**Danio rerio clpp (ATP-dependent Clp protease proteolytic subunit) [Q502B9]**

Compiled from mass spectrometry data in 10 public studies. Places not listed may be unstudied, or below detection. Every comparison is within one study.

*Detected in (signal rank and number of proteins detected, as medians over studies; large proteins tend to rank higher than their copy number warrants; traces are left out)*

• ventricle [rank 760 of 5000 (1 study)]
• sperm [rank 960 of 4700 (1 study)]
• atrium [rank 1000 of 5300 (1 study)]
• endothelial cells [rank 660 of 2000 (1 study)]
• liver [rank 1300 of 5200 (1 study)]
• gastrointestinal tract [rank 740 of 1700 (1 study)]
• larval trunk [rank 1500 of 5700 (1 study)]
• testis [rank 720 of 1100 (1 study)]
• eye [rank 1500 of 2700 (1 study)]
• larva [rank 2500 of 6000 (1 study)]
• PAC2 cells [rank 3100 of 6400 (1 study)]

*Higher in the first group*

• day 14 (stationary phase) vs day 8 (exponential phase) [zebrafish PAC2 embryonic cell line cultured cells]: 1.7-fold (n=4)

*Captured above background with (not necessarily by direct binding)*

• AHA-labeled (4 mM, 48 h) vs unlabeled control [BONCAT (DBCO-agarose click) pull-downs from whole zebrafish larvae]: 7.4-fold (n=3)